Title: Escherichia coli Ec723 TMN-selected variant biofilms: TMN exposure versus water

A rifampicin-resistant variant was selected from E. coli strain Ec723 biofilms after a month of exposure to the biocide TMN. Biofilms of this variant were grown for 72 h and then given either TMN at its minimum inhibitory concentration (6.67 mg/L) or water for 24 h at 20 °C. TMN is a cationic amine disinfectant that acts on the bacterial envelope.

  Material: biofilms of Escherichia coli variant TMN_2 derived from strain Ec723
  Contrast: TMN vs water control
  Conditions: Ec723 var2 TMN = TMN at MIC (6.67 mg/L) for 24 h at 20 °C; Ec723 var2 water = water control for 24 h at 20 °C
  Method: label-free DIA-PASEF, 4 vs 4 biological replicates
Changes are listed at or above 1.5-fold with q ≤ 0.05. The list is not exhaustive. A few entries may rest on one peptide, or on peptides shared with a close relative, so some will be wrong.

Of 2502 proteins compared, 10 were higher and 8 lower in “Ec723 var2 TMN” than in “Ec723 var2 water”.

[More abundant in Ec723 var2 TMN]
uhpT [P0AGC0]: 7.1x, 4/4 agree; ycfJ [P0AB35]: 6.6x, 4/4 agree; allB [P77671]: 5.6x, 4/4 agree; tdcC [P0AAD8]: 5.3x, 4/4 agree; glxR [P77161]: 3.7x, 4/4 agree; tdcB [P0AGF6]: 2.9x, 4/4 agree; ybhA [P21829]: 2.9x, 4/4 agree; scpB [P52045]: 2.9x, 4/4 agree; ugd [P76373]: 2.6x, 4/4 agree; ygiM [P0ADT8]: 1.7x, 4/4 agree.

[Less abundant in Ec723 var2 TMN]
phoH [P0A9K1]: 3.3x, 4/4 agree; patA [P42588]: 2.6x, 4/4 agree; csgD [P52106]: 2.4x, 4/4 agree; astB [P76216]: 2.3x, 4/4 agree; astC [P77581]: 2x, 4/4 agree; glaH [P76621]: 2x, 4/4 agree; gabT [P22256]: 1.8x, 4/4 agree; dkgA [Q46857]: 1.6x, 4/4 agree.

Proteins that rise include UhpT, the threonine catabolic enzymes TdcB and TdcC, and UDP-glucose 6-dehydrogenase (Ugd), which supplies precursors for colanic acid. Enzymes for arginine and putrescine breakdown fall, including AstB, AstC, PatA and GabT. The curli regulator CsgD also falls.